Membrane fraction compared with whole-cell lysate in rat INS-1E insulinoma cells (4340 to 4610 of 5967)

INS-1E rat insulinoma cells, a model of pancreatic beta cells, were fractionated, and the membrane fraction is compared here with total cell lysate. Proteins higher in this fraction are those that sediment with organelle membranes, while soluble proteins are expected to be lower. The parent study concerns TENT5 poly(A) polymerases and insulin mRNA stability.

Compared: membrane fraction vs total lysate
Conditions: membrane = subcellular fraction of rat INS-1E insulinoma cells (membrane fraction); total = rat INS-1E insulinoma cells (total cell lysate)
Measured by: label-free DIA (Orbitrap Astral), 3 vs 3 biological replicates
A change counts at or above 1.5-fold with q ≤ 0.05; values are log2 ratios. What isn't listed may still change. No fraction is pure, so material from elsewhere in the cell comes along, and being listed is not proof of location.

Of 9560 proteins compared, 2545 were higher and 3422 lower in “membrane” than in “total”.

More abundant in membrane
Ascc2 [A0A8I6ANY1] — +0.7, 3/3 agree
Tmem242 [D4A7K0] — +0.7, 3/3 agree
Ints1 [F1M8D7] — +0.7, 3/3 agree
Bace2 [Q6IE75] — +0.7, 3/3 agree
Cdk5rap3 [A0A8I6AED6] — +0.7, 3/3 agree
Tmem230 [Q5BJP5] — +0.7, 3/3 agree
Pigh [D4A0Z0] — +0.7, 3/3 agree
Pex1 [A0A8I6ALA5] — +0.7, 3/3 agree
Zbtb39 [A0A8I6ARN3] — +0.7, 3/3 agree
Etfb [Q68FU3] — +0.7, 3/3 agree
Ctr9 [G3V897] — +0.7, 3/3 agree
Ankrd11 [A0A8I6AA00] — +0.7, 3/3 agree
Taf2 [F1LNY6] — +0.7, 3/3 agree
St3gal5 [Q68G12] — +0.7, 3/3 agree
Ddx42 [A0A8I5ZLP6] — +0.7, 3/3 agree
Mfsd14b [B2RYH9] — +0.7, 3/3 agree
Brca1 [A0ABK0LV95] — +0.7, 3/3 agree
Slc39a6 [Q4V887] — +0.7, 3/3 agree
Zfp35 [Q5FVP4] — +0.7, 3/3 agree
Eif2ak4 [D4A7V9] — +0.7, 3/3 agree
Man2b2 [A0A0G2K8F6] — +0.7, 3/3 agree
Nipsnap3a [A0A8I5ZTD2] — +0.7, 3/3 agree
Alkbh5 [D3ZKD3] — +0.7, 3/3 agree
Ppil4 [D4AEG3] — +0.7, 3/3 agree
Efr3b [A0A8I5ZM57] — +0.7, 3/3 agree
Gtpbp3 [Q5PQQ1] — +0.7, 3/3 agree
Junb [A0ABK0LGL0] — +0.7, 3/3 agree
Trip4 [A0A0G2K0P5] — +0.7, 3/3 agree
Stx16 [D3Z9R7] — +0.7, 3/3 agree
Slc7a8 [Q9WVR6] — +0.7, 3/3 agree
Ints15 [F1M0G5] — +0.7, 3/3 agree
Ranbp6 [D4A634] — +0.7, 3/3 agree
Scamp3 [A0A8I6GC12] — +0.7, 3/3 agree
Lrrc8b [D4A758] — +0.7, 3/3 agree
Selenoi [B4F7D7] — +0.7, 3/3 agree
Ddx18 [Q5XHY0] — +0.7, 3/3 agree
Mrpl37 [Q6AXT0] — +0.7, 3/3 agree
G3bp1 [D3ZYS7] — +0.7, 3/3 agree
Polg2 [D3ZYP7] — +0.7, 3/3 agree
Eml1 [Q4V8C3] — +0.7, 3/3 agree
Rarg [A0ABK0L6X8] — +0.7, 3/3 agree
Mrpl19 [D4A4A9] — +0.7, 3/3 agree
Taco1 [B2RYT9] — +0.7, 3/3 agree
Frg1 [D3ZZK8] — +0.7, 3/3 agree
Riox2 [Q8CFC1] — +0.7, 3/3 agree
Emc9 [Q5U1W7] — +0.7, 3/3 agree
Snapc2 [Q68FX5] — +0.7, 3/3 agree
Cdca7l [Q4G059] — +0.7, 3/3 agree
Plekhh3 [A0A8L2QGA8] — +0.7, 3/3 agree
Crem [Q03061] — +0.7, 3/3 agree
Ankh [A0A8I6AEF5] — +0.7, 3/3 agree
Coa8 [Q32Q90] — +0.7, 3/3 agree
Usp10 [Q3KR59] — +0.7, 3/3 agree
Hcfc1 [D3ZN95] — +0.7, 3/3 agree
Col1a2 [P02466] — +0.7, 3/3 agree
Serpini1 [Q9JLD2] — +0.7, 3/3 agree
Tmem9 [A6ICH5] — +0.7, 3/3 agree
Tapbp [A0ABK0LGP5] — +0.7, 3/3 agree
Ing2 [A0ABZ3NNN7] — +0.7, 3/3 agree
Stbd1 [Q5FVN1] — +0.7, 3/3 agree
Wdr46 [A0A8J8XQ12] — +0.7, 3/3 agree
Rspo4 [D4ACX0] — +0.7, 3/3 agree
Ankrd46 [Q76K24] — +0.7, 3/3 agree
Ctsb [Q6IN22] — +0.7, 3/3 agree
Ldhd [A0A0G2K1W9] — +0.7, 3/3 agree
Dlx6 [A0A8I6AMV7] — +0.7, 3/3 agree
Crls1 [A0ABK0LVS5] — +0.7, 3/3 agree
Stoml2 [Q4FZT0] — +0.7, 3/3 agree
Chst11 [P69478] — +0.7, 3/3 agree
Cdkn2aip [Q5U2X0] — +0.7, 3/3 agree
H1-1 [D4A3K5] — +0.7, 3/3 agree
Foxp1 [Q498D1] — +0.7, 3/3 agree
Stim1 [A0ABK0M0K2] — +0.7, 3/3 agree
Sap30 [D3ZC08] — +0.7, 3/3 agree
Kansl2 [Q6AY70] — +0.7, 3/3 agree
Bcl7b [B1H245] — +0.7, 3/3 agree
Rap2b [P61227] — +0.7, 3/3 agree
Fam98a [Q5FWT1] — +0.7, 3/3 agree
Tmem68 [D3ZF19] — +0.7, 3/3 agree
Dapk3 [O88764] — +0.7, 3/3 agree
Tesk1 [Q63572] — +0.7, 3/3 agree
Ints2 [A0A096MJ28] — +0.7, 3/3 agree
Rundc3b [Q3B7K9] — +0.7, 3/3 agree
Cux2 [A0ABK0KWU3] — +0.7, 3/3 agree
Os9 [Q5RKH6] — +0.7, 3/3 agree
Clip4 [A0ABK0M3V3] — +0.7, 3/3 agree
Hexa [Q641X3] — +0.7, 3/3 agree
Tcn2 [A0A8I5YCJ2] — +0.7, 3/3 agree
Sstr2 [P30680] — +0.7, 3/3 agree
Erp29 [P52555] — +0.7, 3/3 agree
Myadm [Q6VBQ5] — +0.7, 3/3 agree
Sc5d [Q9EQS5] — +0.7, 3/3 agree
Atp23 [M0R4I7] — +0.7, 3/3 agree
Dnajc16 [Q5FVM7] — +0.7, 3/3 agree
Lnpk [A0JN29] — +0.7, 3/3 agree
Lin37 [D4A503] — +0.7, 3/3 agree
Jun [P17325] — +0.7, 3/3 agree
B4galt6 [O88419] — +0.7, 3/3 agree
Fastkd1 [D3ZFR0] — +0.7, 3/3 agree
Dsg2 [F1LYX9] — +0.7, 3/3 agree
Sdhaf1 [B0K036] — +0.7, 3/3 agree
Pwwp3a [B1H224] — +0.7, 3/3 agree
Reep1 [A0A8I6AG42] — +0.7, 3/3 agree
Cacng7 [P62957] — +0.7, 3/3 agree
Poglut2 [A0A8I6AI78] — +0.7, 3/3 agree
Ints8 [A0A0G2K0V1] — +0.7, 3/3 agree
Eif4g2 [A0ABZ3NNC4] — +0.7, 3/3 agree
Zfyve1 [D4A3T4] — +0.7, 3/3 agree
Kdm1b [D3ZP89] — +0.7, 3/3 agree
Emc10 [Q6AYH6] — +0.7, 3/3 agree
Dnaja3 [A0A0G2K5E4] — +0.7, 3/3 agree
Met [Q2IBC7] — +0.7, 3/3 agree
Timm17a [O35092] — +0.7, 3/3 agree
Lrfn1 [P0C7J6] — +0.7, 3/3 agree
Myt1 [A0A8I6GF57] — +0.7, 3/3 agree
Armc10 [B1WBW4] — +0.7, 3/3 agree
Rbmx2 [B0BN49] — +0.7, 3/3 agree
Timm23-ps8 [A0ABK0LRN6] — +0.7, 3/3 agree
Ganab [D3ZAN3] — +0.7, 3/3 agree
Ndufb8 [B2RYS8] — +0.7, 3/3 agree
Srfbp1 [Q66H19] — +0.7, 3/3 agree
Tmlhe [Q91ZW6] — +0.7, 3/3 agree
Stxbp3 [Q99PV2] — +0.7, 3/3 agree
Vrk2 [A0ABK0LBP5] — +0.7, 3/3 agree
Dock11 [A0ABK0LBV4] — +0.7, 3/3 agree
Ptges2 [D4AE56] — +0.7, 3/3 agree
Tm6sf2 [B0BNG2] — +0.7, 3/3 agree
Rsl24d1 [Q6P6G7] — +0.7, 3/3 agree
Zfp772 [A0A0G2KAA5] — +0.7, 3/3 agree
Mmut [D3ZKG1] — +0.7, 3/3 agree
Fbrs [A0A8I6AD14] — +0.7, 3/3 agree
Grn [A0ABK0LYC5] — +0.7, 3/3 agree
Exd2 [F7FEI8] — +0.7, 3/3 agree
Slc11a2 [O54902] — +0.7, 3/3 agree
Mmp15 [D3ZCG5] — +0.7, 3/3 agree

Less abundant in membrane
Pop1 [A0ABK0L0P8] — -1.5, 3/3 agree
Hspa1a/Hspa1b [P0DMW0] — -1.5, 3/3 agree
Cibar1 [A0A8I6AE84] — -1.5, 3/3 agree
Lsm8 [A6IE42] — -1.5, 3/3 agree
Hook3 [A0A8I6AQA0] — -1.5, 3/3 agree
Faap100 [A0A8I5ZNL4] — -1.5, 3/3 agree
Pola2 [O89043] — -1.5, 3/3 agree
Nopchap1 [F1M6B3] — -1.5, 2/2 agree
Fhl1 [Q9WUH4] — -1.5, 3/3 agree
Senp2 [Q9EQE1] — -1.5, 3/3 agree
Rps6ka6 [A0A8I6AQN6] — -1.5, 3/3 agree
Ppfia4 [A0A8I5ZUF7] — -1.5, 2/2 agree
Tesc [A0ABK0LJW1] — -1.5, 3/3 agree
Cep85 [A0A0G2JUV7] — -1.5, 3/3 agree
Shroom3 [A0A8I5XVY8] — -1.5, 3/3 agree
Myh10 [A0A8I5ZJL1] — -1.5, 3/3 agree
Agap3 [A0A0G2K2D4] — -1.5, 3/3 agree
Cherp [A0A8I6A953] — -1.5, 3/3 agree
Gtf2a1 [O08949] — -1.5, 3/3 agree
Ypel5 [D4A4Q3] — -1.5, 3/3 agree
Ube3b [A0A0G2K0E7] — -1.5, 3/3 agree
Carmil2 [A0A8I6AF10] — -1.5, 3/3 agree
Ift22 [Q5FVJ7] — -1.5, 3/3 agree
Heatr5a [A0ABK0LG41] — -1.5, 3/3 agree
Nme7 [Q9QXL7] — -1.5, 3/3 agree
Kpna4 [F7FQB8] — -1.5, 3/3 agree
Rnf31 [E9PU29] — -1.5, 3/3 agree
Farsb [Q68FT7] — -1.5, 3/3 agree
Srgap3 [F1M5M9] — -1.5, 3/3 agree
Pygo2 [B5DFG8] — -1.5, 3/3 agree
Haus3 [B1WC65] — -1.5, 3/3 agree
Prim1 [F1LNK6] — -1.5, 3/3 agree
Htra2 [B0BNB9] — -1.5, 3/3 agree
Psmd4 [A6K2U1] — -1.5, 3/3 agree
Eif1ax [A0A8I6GJ49] — -1.5, 3/3 agree
Mak16 [A0A8I6A0Z5] — -1.5, 3/3 agree
Psmd11 [F1LMZ8] — -1.5, 3/3 agree
Ubox5 [F7F9W0] — -1.5, 2/2 agree
Kbtbd7 [A0A8I6AT07] — -1.5, 3/3 agree
Ddx27 [B1H269] — -1.5, 3/3 agree
Abcf3 [Q66H39] — -1.5, 3/3 agree
Iqgap2 [A0A8I6AM38] — -1.5, 3/3 agree
Ankmy2 [A0A0G2K8N6] — -1.5, 3/3 agree
Akap12 [Q5QD51] — -1.5, 3/3 agree
Ppfia1 [A0A0G2K3L9] — -1.4, 3/3 agree
Osbp [D4A9D8] — -1.4, 3/3 agree
Haus1 [Q9R0A8] — -1.4, 3/3 agree
C11h21orf91 [A0A8I6ARB3] — -1.4, 2/2 agree
Pdlim5 [A0A8I6ADM7] — -1.4, 3/3 agree
Frmd4b [A0ABK0L3U2] — -1.4, 3/3 agree
Dync1i1 [A0A8I6G4X7] — -1.4, 3/3 agree
Hnrnph3 [D4ABK7] — -1.4, 3/3 agree
Klhdc3 [Q6AYI2] — -1.4, 3/3 agree
Cenpt [Q561R1] — -1.4, 2/2 agree
Mkrn2 [F7EMI5] — -1.4, 3/3 agree
Slc7a6os [A0ABK0M4M6] — -1.4, 3/3 agree
Akap13 [F1M3G7] — -1.4, 3/3 agree
Nt5e [P21588] — -1.4, 3/3 agree
Znf865 [A0A8I5ZTV8] — -1.4, 3/3 agree
Abl2 [A0ABK0LAB0] — -1.4, 3/3 agree
Tpd52l2 [Q6PCT3] — -1.4, 3/3 agree
Tle5 [P63003] — -1.4, 3/3 agree
Cep76 [A0A0G2K779] — -1.4, 3/3 agree
Lrrc47 [F1LT49] — -1.4, 3/3 agree
Phf5a [P83871] — -1.4, 3/3 agree
Timeless [A0A0G2JY47] — -1.4, 3/3 agree
Ap4m1 [Q2PWT8] — -1.4, 3/3 agree
Eri3 [A0A1B0GWR1] — -1.4, 3/3 agree
Tom1 [F7EYC4] — -1.4, 3/3 agree
Arrdc1 [B0BNL6] — -1.4, 3/3 agree
Scai [F1M3P6] — -1.4, 3/3 agree
Bltp3a [A0A8I5ZTR4] — -1.4, 3/3 agree
Pcmtd2 [D3ZY20] — -1.4, 3/3 agree
Gigyf1 [A0ABK0LD97] — -1.4, 3/3 agree
Polr2i [D4A531] — -1.4, 3/3 agree
Gpatch8 [A0A8I6G8E6] — -1.4, 3/3 agree
Trim37 [A0ABK0LE63] — -1.4, 3/3 agree
Knstrn [Q6AXN6] — -1.4, 3/3 agree
Ccdc85c [A0A8I5YBH3] — -1.4, 3/3 agree
Dsn1 [A0A8I6AFX7] — -1.4, 3/3 agree
Srsf9 [Q5PPI1] — -1.4, 3/3 agree
Rbm38 [D3ZGE9] — -1.4, 2/2 agree
Ksr2 [M0RBD3] — -1.4, 3/3 agree
Melk [A0ABK0LZ74] — -1.4, 3/3 agree
C19h16orf87 [A0A8I6A288] — -1.4, 3/3 agree
Kbtbd11 [D4A5J1] — -1.4, 3/3 agree
Plgrkt [D4ACN8] — -1.4, 3/3 agree
Hgs [A0A140TAH1] — -1.4, 3/3 agree
Iqgap3 [D3ZCS4] — -1.4, 3/3 agree
Heatr5b [A0A8I6GJQ5] — -1.4, 3/3 agree
Hspa1l [P55063] — -1.4, 3/3 agree
Rbpms [A0A8I6G705] — -1.4, 3/3 agree
Ogfod2 [A0ABK0LFE4] — -1.4, 3/3 agree
Enc1 [Q6DKY8] — -1.4, 3/3 agree
Evpl [A0A8I6GI96] — -1.4, 3/3 agree
Aspm [D3ZZQ1] — -1.4, 2/2 agree
Epn2 [F1LQ45] — -1.4, 3/3 agree
Etl4 [A0A8I6GEH8] — -1.4, 3/3 agree
Nab2 [A0A8I6B288] — -1.4, 3/3 agree
Haus2 [A0A096MJA8] — -1.4, 3/3 agree
Hspa8 [P63018] — -1.4, 3/3 agree
Stard13 [A0A8I6AGG1] — -1.4, 3/3 agree
Xpo1 [Q80U96] — -1.4, 3/3 agree
Exoc6 [A0A8I6ADF6] — -1.4, 3/3 agree
Ikzf5 [D3ZBK4] — -1.4, 3/3 agree
Herc3 [D3ZPP6] — -1.4, 2/2 agree
Macir [D3ZPS9] — -1.4, 3/3 agree
Dhx9 [A0A8I6ABZ7] — -1.4, 3/3 agree
Llgl1 [G3V6I1] — -1.4, 3/3 agree
Prxl2c [A0A8I6G5D2] — -1.4, 3/3 agree
Git2 [Q66H91] — -1.4, 3/3 agree
Wsb2 [A0A8I6AQQ7] — -1.4, 3/3 agree
Klc3 [Q68G30] — -1.4, 3/3 agree
Asap1 [A0A0G2K451] — -1.4, 3/3 agree
Grwd1 [Q5XI13] — -1.4, 3/3 agree
Fyttd1 [Q7TQ84] — -1.4, 3/3 agree
Srsf10 [A0A8I6A795] — -1.4, 3/3 agree
Ncoa2 [F1MA61] — -1.4, 3/3 agree
Phrf1 [Q63625] — -1.4, 3/3 agree
Plekhm1 [Q5PQS0] — -1.4, 3/3 agree
Armc8 [F1M943] — -1.4, 3/3 agree
Spast [A0A0G2K590] — -1.4, 3/3 agree
Engase [D4AE03] — -1.4, 3/3 agree
Rhoc [A0ABZ3NNM4] — -1.4, 3/3 agree
Zyg11b [F1M8P2] — -1.4, 3/3 agree
Sun2 [D3ZTT7] — -1.4, 3/3 agree
Fnbp1l [Q2HWF0] — -1.4, 3/3 agree
Pank1 [A0A8I5ZUU2] — -1.4, 3/3 agree
Tra2b [P62997] — -1.4, 3/3 agree
Elp1 [F1LP76] — -1.4, 3/3 agree
Mob4 [Q9QYW3] — -1.4, 3/3 agree
Farsa [Q505J8] — -1.4, 3/3 agree
Skp1 [Q6PEC4] — -1.4, 3/3 agree
Eps15 [A0A8I5YC99] — -1.4, 3/3 agree
Dennd3 [A0A8I6G2K6] — -1.4, 3/3 agree
Cox6b1 [D3ZSB0] — -1.4, 3/3 agree